**Uncharacterized protein (CHLRE_08g362650v5) in Chlamydomonas reinhardtii**

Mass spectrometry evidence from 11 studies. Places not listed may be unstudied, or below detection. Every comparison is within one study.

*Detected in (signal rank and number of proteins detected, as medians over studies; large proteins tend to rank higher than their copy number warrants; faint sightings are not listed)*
- cultured cells — #1400 of 3400 (7 studies, 990 to 3100)

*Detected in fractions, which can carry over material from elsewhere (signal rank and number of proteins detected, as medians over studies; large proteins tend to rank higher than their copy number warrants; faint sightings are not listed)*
- cultured cells, extracellular vesicles — #90 of 1400 (1 study)
- cilia — #210 of 1100 (1 study)
- cultured cells, cilia — #180 of 820 (1 study)

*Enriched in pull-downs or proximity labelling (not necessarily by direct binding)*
- pull-downs with His-IFT172 C-terminal fragment (968-C) beads from solubilized flagella extract of Chlamydomonas reinhardtii vs pull-downs with His-TEV protease beads from solubilized flagella extract of Chlamydomonas reinhardtii; IFT172 968-C pull-down vs His-TEV protease control pull-down: 2.7-fold (n=3, technical repeats)